**Haloferax volcanii HVO_0028 (Uncharacterized protein)**

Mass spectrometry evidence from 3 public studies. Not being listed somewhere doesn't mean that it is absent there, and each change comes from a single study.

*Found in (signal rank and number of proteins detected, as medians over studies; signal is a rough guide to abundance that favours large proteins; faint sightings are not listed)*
  cultured cells | rank 400 of 2100 (2 studies, 290 to 500)

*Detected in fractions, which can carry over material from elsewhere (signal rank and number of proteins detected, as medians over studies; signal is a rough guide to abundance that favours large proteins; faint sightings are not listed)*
  cultured cells, membranes | rank 380 of 2200 (1 study)
  cultured cells, soluble fraction | rank 450 of 2200 (1 study)